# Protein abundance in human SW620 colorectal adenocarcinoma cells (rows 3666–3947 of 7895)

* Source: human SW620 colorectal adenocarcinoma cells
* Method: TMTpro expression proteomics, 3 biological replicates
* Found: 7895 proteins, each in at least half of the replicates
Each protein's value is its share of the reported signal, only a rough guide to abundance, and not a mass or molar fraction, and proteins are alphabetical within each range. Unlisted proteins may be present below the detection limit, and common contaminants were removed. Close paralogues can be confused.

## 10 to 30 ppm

| Symbol | Name |
| --- | --- |
| AGO1 | Protein argonaute-1 |
| ALG9 | Alpha-1,2-mannosyltransferase ALG9 |
| ARHGAP12 | Rho GTPase-activating protein 12 |
| ARMCX3 | Armadillo repeat-containing X-linked protein 3 |
| ATE1 | Arginyl-tRNA--protein transferase 1 |
| ATF7 | Cyclic AMP-dependent transcription factor ATF-7 |
| ATG7 | Ubiquitin-like modifier-activating enzyme ATG7 |
| ATL1 | Atlastin-1 |
| ATP6AP2 | Renin receptor |
| AUP1 | Lipid droplet-regulating VLDL assembly factor AUP1 |
| BAG5 | BAG family molecular chaperone regulator 5 |
| BCKDHB | 2-oxoisovalerate dehydrogenase subunit beta, mitochondrial |
| BCOR | BCL-6 corepressor |
| BCS1L | Mitochondrial chaperone BCS1 |
| BECN1 | Beclin-1 |
| BICD2 | Protein bicaudal D homolog 2 |
| BID | BH3-interacting domain death agonist |
| BIRC2 | Baculoviral IAP repeat-containing protein 2 |
| BLOC1S1 | Biogenesis of lysosome-related organelles complex 1 subunit 1 |
| BRAT1 | Integrator complex assembly factor BRAT1 |
| BRD3 | Bromodomain-containing protein 3 |
| BRD7 | Bromodomain-containing protein 7 |
| BRD8 | Bromodomain-containing protein 8 |
| CALCOCO2 | Calcium-binding and coiled-coil domain-containing protein 2 |
| CAMK2G | Calcium/calmodulin-dependent protein kinase type II subunit gamma |
| CANT1 | Soluble calcium-activated nucleotidase 1 |
| CAPN7 | Calpain-7 |
| CCDC134 | Coiled-coil domain-containing protein 134 |
| CCDC9 | Coiled-coil domain-containing protein 9 |
| CCNK | Cyclin-K |
| CD58 | Lymphocyte function-associated antigen 3 |
| CDC42BPA | Serine/threonine-protein kinase MRCK alpha |
| CDCA8 | Borealin |
| CDK4 | Cyclin-dependent kinase 4 |
| CDKN2AIPNL | CDKN2AIP N-terminal-like protein |
| CEP290 | Centrosomal protein of 290 kDa |
| CEP55 | Centrosomal protein of 55 kDa |
| CETN2 | Centrin-2 |
| CHKA | Choline kinase alpha |
| CHM | Rab proteins geranylgeranyltransferase component A 1 |
| CHMP7 | Charged multivesicular body protein 7 |
| CHN1 | N-chimaerin |
| CLCN7 | H(+)/Cl(-) exchange transporter 7 |
| CLN5 | Bis(monoacylglycero)phosphate synthase CLN5 |
| CLP1 | Polyribonucleotide 5'-hydroxyl-kinase Clp1 |
| CLPP | ATP-dependent Clp protease proteolytic subunit, mitochondrial |
| CLPTM1 | Putative lipid scramblase CLPTM1 |
| CNPY3 | Protein canopy homolog 3 |
| CNPY4 | Protein canopy homolog 4 |
| COG7 | Conserved oligomeric Golgi complex subunit 7 |
| COMMD3 | COMM domain-containing protein 3 |
| COQ5 | 2-methoxy-6-polyprenyl-1,4-benzoquinol methylase, mitochondrial |
| CREB1 | Cyclic AMP-responsive element-binding protein 1 |
| CROCC | Rootletin |
| CSNK1D | Casein kinase I isoform delta |
| CSTF2T | Cleavage stimulation factor subunit 2 tau variant |
| CTDP1 | RNA polymerase II subunit A C-terminal domain phosphatase |
| CTU2 | Cytoplasmic tRNA 2-thiolation protein 2 |
| CUTA | Protein CutA |
| CUTC | Copper homeostasis protein cutC homolog |
| DAP | Death-associated protein 1 |
| DCUN1D1 | DCN1-like protein 1 |
| DMXL1 | DmX-like protein 1 |
| DNAJC12 | DnaJ homolog subfamily C member 12 |
| DNAJC17 | DnaJ homolog subfamily C member 17 |
| DNAJC21 | DnaJ homolog subfamily C member 21 |
| DOCK9 | Dedicator of cytokinesis protein 9 |
| DPH2 | 2-(3-amino-3-carboxypropyl)histidine synthase subunit 2 |
| DRAP1 | Dr1-associated corepressor |
| DSN1 | Kinetochore-associated protein DSN1 homolog |
| DVL2 | Segment polarity protein dishevelled homolog DVL-2 |
| DYNLL2 | Dynein light chain 2, cytoplasmic |
| EED | Polycomb protein EED |
| EGLN1 | Egl nine homolog 1 |
| EHHADH | Peroxisomal bifunctional enzyme |
| ENOSF1 | Mitochondrial enolase superfamily member 1 |
| ERGIC1 | Endoplasmic reticulum-Golgi intermediate compartment protein 1 |
| EXOSC3 | Exosome complex component RRP40 |
| FAM114A2 | Protein FAM114A2 |
| FAM169A | Soluble lamin-associated protein of 75 kDa |
| FDFT1 | Squalene synthase |
| FECH | Ferrochelatase, mitochondrial |
| FOXA2 | Hepatocyte nuclear factor 3-beta |
| FOXRED1 | FAD-dependent oxidoreductase domain-containing protein 1 |
| FRAS1 | Extracellular matrix organizing protein FRAS1 |
| GALM | Galactose mutarotase |
| GHDC | GH3 domain-containing protein |
| GLRX | Glutaredoxin-1 |
| GMEB2 | Glucocorticoid modulatory element-binding protein 2 |
| GMPPA | Mannose-1-phosphate guanylyltransferase regulatory subunit alpha |
| GNS | N-acetylglucosamine-6-sulfatase |
| GOLT1B | Vesicle transport protein GOT1B |
| GPD1L | Glycerol-3-phosphate dehydrogenase 1-like protein |
| GTF2H1 | General transcription factor IIH subunit 1 |
| GTPBP1 | GTP-binding protein 1 |
| H2AC20 | Histone H2A type 2-C |
| HAUS8 | HAUS augmin-like complex subunit 8 |
| HDHD2 | Haloacid dehalogenase-like hydrolase domain-containing protein 2 |
| HECTD3 | E3 ubiquitin-protein ligase HECTD3 |
| HERC2 | E3 ubiquitin-protein ligase HERC2 |
| HIRIP3 | HIRA-interacting protein 3 |
| HTRA2 | Serine protease HTRA2, mitochondrial |
| HYPK | Huntingtin-interacting protein K |
| IFIT5 | Interferon-induced protein with tetratricopeptide repeats 5 |
| IFRD1 | Interferon-related developmental regulator 1 |
| IFT27 | Intraflagellar transport protein 27 homolog |
| IFT81 | Intraflagellar transport protein 81 homolog |
| IKBIP | Inhibitor of nuclear factor kappa-B kinase-interacting protein |
| INPP1 | Inositol polyphosphate 1-phosphatase |
| IQGAP2 | Ras GTPase-activating-like protein IQGAP2 |
| IRF3 | Interferon regulatory factor 3 |
| ITFG2 | KICSTOR complex protein ITFG2 |
| ITSN2 | Intersectin-2 |
| JMJD6 | Bifunctional arginine demethylase and lysyl-hydroxylase JMJD6 |
| JUN | Transcription factor Jun |
| KATNA1 | Katanin p60 ATPase-containing subunit A1 |
| KDM5C | Lysine-specific demethylase 5C |
| KGD4 | Alpha-ketoglutarate dehydrogenase component 4 |
| KHDC4 | KH homology domain-containing protein 4 |
| KIF22 | Kinesin-like protein KIF22 |
| KIF3A | Kinesin-like protein KIF3A |
| KMT2D | Histone-lysine N-methyltransferase 2D |
| KNOP1 | Lysine-rich nucleolar protein 1 |
| LAMTOR1 | Ragulator complex protein LAMTOR1 |
| LRRFIP2 | Leucine-rich repeat flightless-interacting protein 2 |
| LSM1 | U6 snRNA-associated Sm-like protein LSm1 |
| LTV1 | Protein LTV1 homolog |
| LYN | Tyrosine-protein kinase Lyn |
| MACO1 | Macoilin |
| MADD | MAP kinase-activating death domain protein |
| MAGED1 | Melanoma-associated antigen D1 |
| MAN2B1 | Lysosomal alpha-mannosidase |
| MAP1LC3B | Microtubule-associated protein 1 light chain 3 beta |
| MAP3K20 | Mitogen-activated protein kinase kinase kinase 20 |
| MARK3 | MAP/microtubule affinity-regulating kinase 3 |
| MCM3AP | Germinal-center associated nuclear protein |
| MED16 | Mediator of RNA polymerase II transcription subunit 16 |
| MED30 | Mediator of RNA polymerase II transcription subunit 30 |
| MED6 | Mediator of RNA polymerase II transcription subunit 6 |
| METTL1 | tRNA (guanine-N(7)-)-methyltransferase |
| METTL2B | tRNA N(3)-cytidine methyltransferase METTL2B |
| METTL5 | rRNA N(6)-adenosine-methyltransferase METTL5 |
| MFF | Mitochondrial fission factor |
| MGST1 | Microsomal glutathione S-transferase 1 |
| MKLN1 | Muskelin |
| MNAT1 | CDK-activating kinase assembly factor MAT1 |
| MON1B | Vacuolar fusion protein MON1 homolog B |
| MON2 | Protein MON2 homolog |
| MPHOSPH6 | M-phase phosphoprotein 6 |
| MRPL30 | Large ribosomal subunit protein uL30m |
| MRPS10 | Small ribosomal subunit protein uS10m |
| MRTFB | Myocardin-related transcription factor B |
| MTMR1 | Phosphatidylinositol-3-phosphate phosphatase MTMR1 |
| MTMR12 | Myotubularin-related protein 12 |
| MUL1 | Mitochondrial ubiquitin ligase activator of NFKB 1 |
| MYH14 | Myosin-14 |
| MYL6B | Myosin light chain 6B |
| NABP2 | SOSS complex subunit B1 |
| NANP | N-acylneuraminate-9-phosphatase |
| NCSTN | Nicastrin |
| NDUFA2 | NADH dehydrogenase [ubiquinone] 1 alpha subcomplex subunit 2 |
| NDUFAB1 | Acyl carrier protein, mitochondrial |
| NDUFAF3 | NADH dehydrogenase [ubiquinone] 1 alpha subcomplex assembly factor 3 |
| NDUFAF5 | Arginine-hydroxylase NDUFAF5, mitochondrial |
| NDUFAF7 | Protein arginine methyltransferase NDUFAF7, mitochondrial |
| NDUFS7 | NADH dehydrogenase [ubiquinone] iron-sulfur protein 7, mitochondrial |
| NECTIN2 | Nectin-2 |
| NEDD1 | Protein NEDD1 |
| NFKB1 | Nuclear factor NF-kappa-B p105 subunit |
| NFKB2 | Nuclear factor NF-kappa-B p100 subunit |
| NPTN | Neuroplastin |
| NSMCE3 | Non-structural maintenance of chromosomes element 3 homolog |
| NSMCE4A | Non-structural maintenance of chromosomes element 4 homolog A |
| NUBP1 | Cytosolic Fe-S cluster assembly factor NUBP1 |
| NUF2 | Kinetochore protein Nuf2 |
| OARD1 | ADP-ribose glycohydrolase OARD1 |
| ODR4 | Protein odr-4 homolog |
| OPTN | Optineurin |
| ORC5 | Origin recognition complex subunit 5 |
| ORC6 | Origin recognition complex subunit 6 |
| OTUD5 | OTU domain-containing protein 5 |
| PACS1 | Phosphofurin acidic cluster sorting protein 1 |
| PANK4 | 4'-phosphopantetheine phosphatase |
| PAXX | Protein PAXX |
| PCBD2 | Pterin-4-alpha-carbinolamine dehydratase 2 |
| PDLIM2 | PDZ and LIM domain protein 2 |
| PDXP | Chronophin |
| PEX19 | Peroxisomal biogenesis factor 19 |
| PHC2 | Polyhomeotic-like protein 2 |
| PHF10 | PHD finger protein 10 |
| PI4K2A | Phosphatidylinositol 4-kinase type 2-alpha |
| PIGT | GPI-anchor transamidase component PIGT |
| PIK3R4 | Phosphoinositide 3-kinase regulatory subunit 4 |
| PKP1 | Plakophilin-1 |
| PKP4 | Plakophilin-4 |
| PNPLA6 | Patatin-like phospholipase domain-containing protein 6 |
| PNPO | Pyridoxine-5'-phosphate oxidase |
| POLR2K | DNA-directed RNA polymerases I, II, and III subunit RPABC4 |
| PPP1R9A | Neurabin-1 |
| PPP6R1 | Serine/threonine-protein phosphatase 6 regulatory subunit 1 |
| PRXL2B | Prostamide/prostaglandin F synthase |
| PSAP | Prosaposin |
| PTCD1 | Pentatricopeptide repeat-containing protein 1, mitochondrial |
| PTPMT1 | Phosphatidylglycerophosphatase and protein-tyrosine phosphatase 1 |
| PWWP2A | PWWP domain-containing protein 2A |
| QRICH1 | Transcriptional regulator QRICH1 |
| QSER1 | Glutamine and serine-rich protein 1 |
| RAB12 | Ras-related protein Rab-12 |
| RAB32 | Ras-related protein Rab-32 |
| RAPGEF6 | Rap guanine nucleotide exchange factor 6 |
| RASSF6 | Ras association domain-containing protein 6 |
| RBM33 | RNA-binding protein 33 |
| RBMX2 | RNA-binding motif protein, X-linked 2 |
| RHOT1 | Mitochondrial Rho GTPase 1 |
| RINT1 | RAD50-interacting protein 1 |
| RIOX1 | Ribosomal oxygenase 1 |
| RPAIN | RPA-interacting protein |
| RPAP1 | RNA polymerase II-associated protein 1 |
| RPLP1 | Large ribosomal subunit protein P1 |
| RPS6KB1 | Ribosomal protein S6 kinase beta-1 |
| RRP36 | Ribosomal RNA processing protein 36 homolog |
| RUSF1 | RUS family member 1 |
| SACS | Sacsin |
| SCPEP1 | Retinoid-inducible serine carboxypeptidase |
| SCRN2 | Secernin-2 |
| SEC14L4 | SEC14-like protein 4 |
| SEC61B | Protein transport protein Sec61 subunit beta |
| SEPTIN10 | Septin-10 |
| SETDB1 | Histone-lysine N-methyltransferase SETDB1 |
| SLC25A19 | Mitochondrial thiamine pyrophosphate carrier |
| SLC25A46 | Mitochondrial outer membrane protein SLC25A46 |
| SLC26A6 | Solute carrier family 26 member 6 |
| SLC27A4 | Long-chain fatty acid transport protein 4 |
| SLC35B2 | Adenosine 3'-phospho 5'-phosphosulfate transporter 1 |
| SLC39A10 | Zinc transporter ZIP10 |
| SLU7 | Pre-mRNA-splicing factor SLU7 |
| SNRPE | Small nuclear ribonucleoprotein E |
| SOX2 | Transcription factor SOX-2 |
| STAMBPL1 | AMSH-like protease |
| STARD7 | StAR-related lipid transfer protein 7, mitochondrial |
| STX18 | Syntaxin-18 |
| STX3 | Syntaxin-3 |
| STX6 | Syntaxin-6 |
| SURF2 | Surfeit locus protein 2 |
| SYF2 | Pre-mRNA-splicing factor SYF2 |
| SYPL1 | Synaptophysin-like protein 1 |
| TAF9 | Transcription initiation factor TFIID subunit 9 |
| TANGO6 | Transport and Golgi organization protein 6 homolog |
| TBC1D9B | TBC1 domain family member 9B |
| TBK1 | Serine/threonine-protein kinase TBK1 |
| TEAD4 | Transcriptional enhancer factor TEF-3 |
| TESC | Calcineurin B homologous protein 3 |
| TEX30 | Testis-expressed protein 30 |
| TFCP2 | Alpha-globin transcription factor CP2 |
| TMEM263 | Transmembrane protein 263 |
| TMEM33 | Transmembrane protein 33 |
| TMLHE | Trimethyllysine dioxygenase, mitochondrial |
| TNPO2 | Transportin-2 |
| TP53RK | EKC/KEOPS complex subunit TP53RK |
| TPD52L1 | Tumor protein D53 |
| TPM2 | Tropomyosin beta chain |
| TRAPPC4 | Trafficking protein particle complex subunit 4 |
| TRIM27 | Zinc finger protein RFP |
| TRIT1 | tRNA dimethylallyltransferase |
| UBE2H | Ubiquitin-conjugating enzyme E2 H |
| UNG | Uracil-DNA glycosylase |
| URI1 | Unconventional prefoldin RPB5 interactor 1 |
| USE1 | Vesicle transport protein USE1 |
| USP28 | Ubiquitin carboxyl-terminal hydrolase 28 |
| UXT | Protein UXT |
| VPS37A | Vacuolar protein sorting-associated protein 37A |
| VTI1B | Vesicle transport through interaction with t-SNAREs homolog 1B |
| WASHC3 | WASH complex subunit 3 |
| WDR6 | tRNA (34-2'-O)-methyltransferase regulator WDR6 |
| WDR89 | WD repeat-containing protein 89 |
| WIZ | Protein Wiz |
| WNK2 | Serine/threonine-protein kinase WNK2 |
| XXYLT1 | Xyloside xylosyltransferase 1 |
| ZCRB1 | Zinc finger CCHC-type and RNA-binding motif-containing protein 1 |
| ZFP91 | E3 ubiquitin-protein ligase ZFP91 |
| ZNF148 | Zinc finger protein 148 |
| ZNF346 | Zinc finger protein 346 |